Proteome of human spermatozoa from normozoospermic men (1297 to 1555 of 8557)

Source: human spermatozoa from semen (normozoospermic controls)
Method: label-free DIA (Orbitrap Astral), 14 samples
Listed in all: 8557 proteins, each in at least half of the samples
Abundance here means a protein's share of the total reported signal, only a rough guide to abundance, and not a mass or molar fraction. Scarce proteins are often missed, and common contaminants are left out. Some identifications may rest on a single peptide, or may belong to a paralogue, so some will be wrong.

rank	gene	protein	amount (%)	seen_in
1297	TMX1	Thioredoxin-related transmembrane protein 1	0.013	14/14
1298	HSPBP1	Hsp70-binding protein 1	0.013	14/14
1299	MDH1B	Putative malate dehydrogenase 1B	0.013	14/14
1300	MT-ND2	NADH-ubiquinone oxidoreductase chain 2	0.013	13/14
1301	CT47A1	Cancer/testis antigen 47A	0.013	14/14
1302	ELOVL5	Very long chain fatty acid elongase 5	0.013	14/14
1303	ALMS1	Centrosome-associated protein ALMS1	0.013	14/14
1304	CLPTM1	Putative lipid scramblase CLPTM1	0.013	14/14
1305	ABCB7	Iron-sulfur clusters transporter ABCB7, mitochondrial	0.013	14/14
1306	PSMF1	Proteasome inhibitor PI31 subunit	0.013	14/14
1307	HSP90AB4P	Putative heat shock protein HSP 90-beta 4	0.013	14/14
1308	ACTN4	Alpha-actinin-4	0.013	14/14
1309	COPS3	COP9 signalosome complex subunit 3	0.013	14/14
1310	CXCL16	C-X-C motif chemokine 16	0.013	14/14
1311	AKR7A2	Aflatoxin B1 aldehyde reductase member 2	0.013	14/14
1312	PRR30	Proline-rich protein 30	0.013	14/14
1313	LMNB2	Lamin-B2	0.013	14/14
1314	FAM174A	Membrane protein FAM174A	0.013	14/14
1315	CDC37	Hsp90 co-chaperone Cdc37	0.013	14/14
1316	LYZL2	Lysozyme-like protein 2	0.013	14/14
1317	ERLEC1	Endoplasmic reticulum lectin 1	0.013	14/14
1318	DEFB129	Beta-defensin 129	0.013	14/14
1319	DNAI7	Dynein axonemal intermediate chain 7	0.013	14/14
1320	STYXL1	Serine/threonine/tyrosine-interacting-like protein 1	0.013	14/14
1321	ATP6V1H	V-type proton ATPase subunit H	0.013	14/14
1322	CLGN	Calmegin	0.013	14/14
1323	MSMB	Beta-microseminoprotein	0.013	14/14
1324	NDUFA11	NADH dehydrogenase [ubiquinone] 1 alpha subcomplex subunit 11	0.013	14/14
1325	KPNA6	Importin subunit alpha-7	0.013	14/14
1326	HGD	Homogentisate 1,2-dioxygenase	0.013	14/14
1327	CPNE3	Copine-3	0.013	14/14
1328	CFAP47	Cilia- and flagella-associated protein 47	0.013	14/14
1329	GPC6	Glypican-6	0.013	14/14
1330	CCDC90B	Coiled-coil domain-containing protein 90B, mitochondrial	0.013	14/14
1331	MT-CYB	Cytochrome b	0.013	14/14
1332	SDF2L1	Stromal cell-derived factor 2-like protein 1	0.013	14/14
1333	PLBD2	Putative phospholipase B-like 2	0.013	14/14
1334	SHMT1	Serine hydroxymethyltransferase, cytosolic	0.013	14/14
1335	RAB4B	Ras-related protein Rab-4B	0.013	14/14
1336	PRDX3	Thioredoxin-dependent peroxide reductase, mitochondrial	0.012	14/14
1337	MT-ND3	NADH-ubiquinone oxidoreductase chain 3	0.012	14/14
1338	PLIN3	Perilipin-3	0.012	14/14
1339	NOTCH1	Neurogenic locus notch homolog protein 1	0.012	14/14
1340	PRPSAP1	Phosphoribosyl pyrophosphate synthase-associated protein 1	0.012	14/14
1341	HNRNPK	Heterogeneous nuclear ribonucleoprotein K	0.012	14/14
1342	VTN	Vitronectin	0.012	14/14
1343	ORM1	Alpha-1-acid glycoprotein 1	0.012	14/14
1344	TSSK1B	Testis-specific serine/threonine-protein kinase 1	0.012	14/14
1345	TFAM	Transcription factor A, mitochondrial	0.012	14/14
1346	ALG5	Dolichyl-phosphate beta-glucosyltransferase	0.012	14/14
1347	UAP1	UDP-N-acetylhexosamine pyrophosphorylase	0.012	14/14
1348	PRKCD	Protein kinase C delta type	0.012	14/14
1349	CNP	2',3'-cyclic-nucleotide 3'-phosphodiesterase	0.012	14/14
1350	MT-ND6	NADH-ubiquinone oxidoreductase chain 6	0.012	14/14
1351	PTGR2	Prostaglandin reductase 2	0.012	14/14
1352	JUND	Transcription factor JunD	0.012	14/14
1353	STX12	Syntaxin-12	0.012	14/14
1354	ACTL10	Actin-like protein 10	0.012	14/14
1355	LEFTY1	Left-right determination factor 1	0.012	14/14
1356	RPL23	Large ribosomal subunit protein uL14	0.012	14/14
1357	CCDC65	Dynein regulatory complex subunit 2	0.012	14/14
1358	FXR1	RNA-binding protein FXR1	0.012	14/14
1359	SNX9	Sorting nexin-9	0.012	14/14
1360	COPS5	COP9 signalosome complex subunit 5	0.012	14/14
1361	CCDC39	Coiled-coil domain-containing protein 39	0.012	14/14
1362	LPP	Lipoma-preferred partner	0.012	14/14
1363	PRSS21	Testisin	0.012	14/14
1364	PSAT1	Phosphoserine aminotransferase	0.012	14/14
1365	SIL1	Nucleotide exchange factor SIL1	0.012	14/14
1366	CD81	CD81 antigen	0.012	14/14
1367	TXN	Thioredoxin	0.012	14/14
1368	DNAL1	Dynein axonemal light chain 1	0.012	14/14
1369	CAMKK2	Calcium/calmodulin-dependent protein kinase kinase 2	0.012	14/14
1370	CFAP206	Cilia- and flagella-associated protein 206	0.012	14/14
1371	GDPD1	Lysophospholipase D GDPD1	0.012	14/14
1372	NOMO2	BOS complex subunit NOMO2	0.012	14/14
1373	GSTT2B	Glutathione S-transferase theta-2B	0.012	14/14
1374	CIMIP4	Ciliary microtubule inner protein 4	0.012	14/14
1375	ZNRD2	Protein ZNRD2	0.012	14/14
1376	MAT2A	S-adenosylmethionine synthase isoform type-2	0.012	14/14
1377	PHKB	Phosphorylase b kinase regulatory subunit beta	0.012	14/14
1378	PRCP	Lysosomal Pro-X carboxypeptidase	0.012	14/14
1379	AACS	Acetoacetyl-CoA synthetase	0.012	14/14
1380	AP1M1	AP-1 complex subunit mu-1	0.012	14/14
1381	TOR1AIP1	Torsin-1A-interacting protein 1	0.012	14/14
1382	GPD2	Glycerol-3-phosphate dehydrogenase, mitochondrial	0.012	14/14
1383	COX6B1	Cytochrome c oxidase subunit 6B1	0.012	14/14
1384	XPO4	Exportin-4	0.012	14/14
1385	DRC1	Dynein regulatory complex protein 1	0.012	14/14
1386	ANKEF1	Ankyrin repeat and EF-hand domain-containing protein 1	0.012	14/14
1387	RGS22	Regulator of G-protein signaling 22	0.012	14/14
1388	ALDH4A1	Delta-1-pyrroline-5-carboxylate dehydrogenase, mitochondrial	0.012	14/14
1389	PNPLA6	Patatin-like phospholipase domain-containing protein 6	0.012	14/14
1390	FSTL1	Follistatin-related protein 1	0.012	14/14
1391	ABCB6	ATP-binding cassette sub-family B member 6	0.012	14/14
1392	CFAP91	Cilia- and flagella-associated protein 91	0.012	14/14
1393	SEC11C	Signal peptidase complex catalytic subunit SEC11C	0.012	14/14
1394	FBLN2	Fibulin-2	0.012	14/14
1395	VPS4B	Vacuolar protein sorting-associated protein 4B	0.012	14/14
1396	COMT	Catechol O-methyltransferase	0.012	14/14
1397	FOLH1	Glutamate carboxypeptidase 2	0.012	14/14
1398	DYNLT1	Dynein light chain Tctex-type 1	0.012	14/14
1399	DYNLT2B	Dynein light chain Tctex-type protein 2B	0.011	14/14
1400	DMAC2L	ATP synthase subunit s, mitochondrial	0.011	14/14
1401	PTRHD1	Putative peptidyl-tRNA hydrolase PTRHD1	0.011	14/14
1402	RPS8	Small ribosomal subunit protein eS8	0.011	14/14
1403	EML2	Echinoderm microtubule-associated protein-like 2	0.011	14/14
1404	MAPK15	Mitogen-activated protein kinase 15	0.011	14/14
1405	ACACA	Acetyl-CoA carboxylase 1	0.011	14/14
1406	PRPSAP2	Phosphoribosyl pyrophosphate synthase-associated protein 2	0.011	14/14
1407	BRK1	Protein BRICK1	0.011	14/14
1408	IMMP2L	Mitochondrial inner membrane protease subunit 2	0.011	14/14
1409	NDRG1	Protein NDRG1	0.011	14/14
1410	CCDC40	Coiled-coil domain-containing protein 40	0.011	14/14
1411	GPC4	Glypican-4	0.011	14/14
1412	SLC30A1	Proton-coupled zinc antiporter SLC30A1	0.011	14/14
1413	HDHD5	Haloacid dehalogenase-like hydrolase domain-containing 5	0.011	14/14
1414	CNPY3	Protein canopy homolog 3	0.011	14/14
1415	NUP58	Nucleoporin p58/p45	0.011	14/14
1416	CMPK2	UMP-CMP kinase 2, mitochondrial	0.011	14/14
1417	CCT8L2	T-complex protein 1 subunit theta-like 2	0.011	14/14
1418	ACADSB	Short/branched chain specific acyl-CoA dehydrogenase, mitochondrial	0.011	14/14
1419	DNAH2	Dynein axonemal heavy chain 2	0.011	14/14
1420	TIPRL	TIP41-like protein	0.011	14/14
1421	FDXR	NADPH:adrenodoxin oxidoreductase, mitochondrial	0.011	14/14
1422	CHDH	Choline dehydrogenase, mitochondrial	0.011	14/14
1423	MICOS10	MICOS complex subunit MIC10	0.011	14/14
1424	PTPN1	Tyrosine-protein phosphatase non-receptor type 1	0.011	14/14
1425	KIF5C	Kinesin heavy chain isoform 5C	0.011	14/14
1426	RPL30	Large ribosomal subunit protein eL30	0.011	14/14
1427	SPMAP2	Sperm microtubule associated protein 2	0.011	14/14
1428	GCSH	Glycine cleavage system H protein, mitochondrial	0.011	14/14
1429	CKMT1A	Creatine kinase U-type, mitochondrial	0.011	14/14
1430	C2orf88	Small membrane A-kinase anchor protein	0.011	14/14
1431	TXNDC2	Thioredoxin domain-containing protein 2	0.011	14/14
1432	BAG2	BAG family molecular chaperone regulator 2	0.011	14/14
1433	SMOC2	SPARC-related modular calcium-binding protein 2	0.011	14/14
1434	EFCAB14	EF-hand calcium-binding domain-containing protein 14	0.011	14/14
1435	GSK3B	Glycogen synthase kinase-3 beta	0.011	14/14
1436	CBR3	Carbonyl reductase [NADPH] 3	0.011	14/14
1437	PSME2	Proteasome activator complex subunit 2	0.011	14/14
1438	CFAP251	Cilia- and flagella-associated protein 251	0.011	14/14
1439	SCAMP2	Secretory carrier-associated membrane protein 2	0.011	14/14
1440	RPS20	Small ribosomal subunit protein uS10	0.011	14/14
1441	CAMK2B	Calcium/calmodulin-dependent protein kinase type II subunit beta	0.011	14/14
1442	TSPAN1	Tetraspanin-1	0.011	14/14
1443	KRT8	Keratin, type II cytoskeletal 8	0.011	14/14
1444	DPM3	Dolichol-phosphate mannosyltransferase subunit 3	0.011	14/14
1445	ENTPD1	Ectonucleoside triphosphate diphosphohydrolase 1	0.011	14/14
1446	PPIL6	Probable inactive peptidyl-prolyl cis-trans isomerase-like 6	0.011	14/14
1447	TSG101	Tumor susceptibility gene 101 protein	0.011	14/14
1448	CYB5A	Cytochrome b5	0.011	14/14
1449	PPP6R2	Serine/threonine-protein phosphatase 6 regulatory subunit 2	0.011	14/14
1450	PRUNE1	Exopolyphosphatase PRUNE1	0.011	14/14
1451	VPS29	Vacuolar protein sorting-associated protein 29	0.011	14/14
1452	IQGAP2	Ras GTPase-activating-like protein IQGAP2	0.011	14/14
1453	ABHD16B	ABHD16B	0.011	14/14
1454	CIAPIN1	Anamorsin	0.011	14/14
1455	IPO7	Importin-7	0.011	14/14
1456	PPP3CA	Protein phosphatase 3 catalytic subunit alpha	0.011	14/14
1457	CARHSP1	Calcium-regulated heat-stable protein 1	0.011	14/14
1458	TNPO2	Transportin-2	0.011	14/14
1459	RAB3D	Ras-related protein Rab-3D	0.011	14/14
1460	YWHAH	14-3-3 protein eta	0.011	14/14
1461	CSNK2A2	Casein kinase II subunit alpha'	0.011	14/14
1462	CATSPERD	Cation channel sperm-associated auxiliary subunit delta	0.011	14/14
1463	ALDH1A2	Retinal dehydrogenase 2	0.011	14/14
1464	ATP5IF1	ATPase inhibitor, mitochondrial	0.011	14/14
1465	PLA2G2A	Phospholipase A2, membrane associated	0.011	14/14
1466	TMPRSS12	Transmembrane protease serine 12	0.011	14/14
1467	PTGR1	Prostaglandin reductase 1	0.011	14/14
1468	BCAT2	Branched-chain-amino-acid aminotransferase, mitochondrial	0.011	14/14
1469	HNRNPM	Heterogeneous nuclear ribonucleoprotein M	0.011	14/14
1470	PRPS1	Ribose-phosphate pyrophosphokinase 1	0.011	14/14
1471	PDPR	Pyruvate dehydrogenase phosphatase regulatory subunit, mitochondrial	0.011	14/14
1472	GGPS1	Geranylgeranyl pyrophosphate synthase	0.011	14/14
1473	ETFDH	Electron transfer flavoprotein-ubiquinone oxidoreductase, mitochondrial	0.011	14/14
1474	EFCAB5	EF-hand calcium-binding domain-containing protein 5	0.011	14/14
1475	GPS1	COP9 signalosome complex subunit 1	0.011	14/14
1476	REXO2	Oligoribonuclease, mitochondrial	0.011	14/14
1477	PMPCA	Mitochondrial-processing peptidase subunit alpha	0.011	14/14
1478	USP9X	Ubiquitin carboxyl-terminal hydrolase 9X	0.011	14/14
1479	GOLT1B	Vesicle transport protein GOT1B	0.011	14/14
1480	TEX29	Testis-expressed protein 29	0.011	14/14
1481	CAMK1	Calcium/calmodulin-dependent protein kinase type 1	0.011	14/14
1482	DRC7	Dynein regulatory complex subunit 7	0.011	14/14
1483	DDX19A	ATP-dependent RNA helicase DDX19A	0.011	14/14
1484	NIPSNAP3A	Protein NipSnap homolog 3A	0.011	14/14
1485	HSD17B12	Very-long-chain 3-oxoacyl-CoA reductase	0.011	14/14
1486	OXSR1	Serine/threonine-protein kinase OSR1	0.011	14/14
1487	LSS	Lanosterol synthase	0.011	14/14
1488	MYCBPAP	MYCBP-associated protein	0.011	14/14
1489	WDR11	WD repeat-containing protein 11	0.011	14/14
1490	EDDM3A	Epididymal secretory protein E3-alpha	0.011	14/14
1491	FLAD1	FAD synthase	0.011	14/14
1492	SSNA1	Microtubule nucleation factor SSNA1	0.011	14/14
1493	SLC35B2	Adenosine 3'-phospho 5'-phosphosulfate transporter 1	0.01	14/14
1494	PEX16	Peroxisomal membrane protein PEX16	0.01	14/14
1495	COG4	Conserved oligomeric Golgi complex subunit 4	0.01	14/14
1496	CALU	Calumenin	0.01	14/14
1497	HTATIP2	Protein HTATIP2	0.01	14/14
1498	ZDHHC3	Palmitoyltransferase ZDHHC3	0.01	14/14
1499	TBC1D21	TBC1 domain family member 21	0.01	14/14
1500	MED11	Mediator of RNA polymerase II transcription subunit 11	0.01	14/14
1501	EFR3A	Protein EFR3 homolog A	0.01	14/14
1502	PEBP4	Phosphatidylethanolamine-binding protein 4	0.01	14/14
1503	ADAM7	Disintegrin and metalloproteinase domain-containing protein 7	0.01	14/14
1504	CFAP44	Cilia- and flagella-associated protein 44	0.01	14/14
1505	CCDC7	Coiled-coil domain-containing protein 7	0.01	14/14
1506	APOA4	Apolipoprotein A-IV	0.01	14/14
1507	RIBC2	RIB43A-like with coiled-coils protein 2	0.01	14/14
1508	RBX1	E3 ubiquitin-protein ligase RBX1	0.01	14/14
1509	RPL9	Large ribosomal subunit protein uL6	0.01	14/14
1510	TARS1	Threonine--tRNA ligase 1, cytoplasmic	0.01	14/14
1511	ASS1	Argininosuccinate synthase	0.01	14/14
1512	MECR	Enoyl-[acyl-carrier-protein] reductase, mitochondrial	0.01	14/14
1513	RPL13	Large ribosomal subunit protein eL13	0.01	14/14
1514	LRRC34	Leucine-rich repeat-containing protein 34	0.01	14/14
1515	PDCD6	Programmed cell death protein 6	0.01	14/14
1516	REG3G	Regenerating islet-derived protein 3-gamma	0.01	14/14
1517	VRK3	Serine/threonine-protein kinase VRK3	0.01	14/14
1518	BRI3BP	BRI3-binding protein	0.01	14/14
1519	RPL28	Large ribosomal subunit protein eL28	0.01	14/14
1520	AASS	Alpha-aminoadipic semialdehyde synthase, mitochondrial	0.01	14/14
1521	GMDS	GDP-mannose 4,6 dehydratase	0.01	14/14
1522	FAM114A2	Protein FAM114A2	0.01	14/14
1523	VAMP4	Vesicle-associated membrane protein 4	0.01	14/14
1524	TIMM50	Mitochondrial import inner membrane translocase subunit TIM50	0.01	14/14
1525	ALDH5A1	Succinate-semialdehyde dehydrogenase, mitochondrial	0.01	14/14
1526	TEX11	Testis-expressed protein 11	0.01	14/14
1527	KIAA2013	Uncharacterized protein KIAA2013	0.01	14/14
1528	NPNT	Nephronectin	0.01	14/14
1529	NHLRC2	NHL repeat-containing protein 2	0.01	14/14
1530	TUBB3	Tubulin beta-3 chain	0.01	14/14
1531	SEMA3C	Semaphorin-3C	0.01	14/14
1532	KCNU1	Potassium channel subfamily U member 1	0.01	14/14
1533	IQCG	Dynein regulatory complex protein 9	0.01	14/14
1534	NPIPB5/NPIPB4/NPIPB12	Nuclear pore complex-interacting protein family member B5	0.01	14/14
1535	PARS2	Probable proline--tRNA ligase, mitochondrial	0.01	14/14
1536	RPS10	Small ribosomal subunit protein eS10	0.01	14/14
1537	MANF	Mesencephalic astrocyte-derived neurotrophic factor	0.01	14/14
1538	DAZAP1	DAZ-associated protein 1	0.01	14/14
1539	ARPC3	Actin-related protein 2/3 complex subunit 3	0.01	14/14
1540	CFAP119	Cilia- and flagella-associated protein 119	0.01	14/14
1541	RPL23A	Large ribosomal subunit protein uL23	0.01	14/14
1542	PEA15	Astrocytic phosphoprotein PEA-15	0.01	14/14
1543	IL16	Pro-interleukin-16	0.01	13/14
1544	SLC25A15	Mitochondrial ornithine transporter 1	0.01	14/14
1545	CRTAC1	Cartilage acidic protein 1	0.01	14/14
1546	GLOD4	Glyoxalase domain-containing protein 4	0.01	14/14
1547	ATAD3A	ATPase family AAA domain-containing protein 3A	0.01	14/14
1548	NDUFA8	NADH dehydrogenase [ubiquinone] 1 alpha subcomplex subunit 8	0.01	14/14
1549	H2BC11/H2BC17/H2BC3/…	Histone H2B type 1-J	0.01	14/14
1550	TBCEL	Tubulin-specific chaperone cofactor E-like protein	0.01	14/14
1551	MARCHF10	Probable E3 ubiquitin-protein ligase MARCHF10	0.01	14/14
1552	GRPEL1	GrpE protein homolog 1, mitochondrial	0.01	14/14
1553	PMVK	Phosphomevalonate kinase	0.01	14/14
1554	FAF1	FAS-associated factor 1	0.0099	14/14
1555	BANF1	Barrier-to-autointegration factor	0.0099	14/14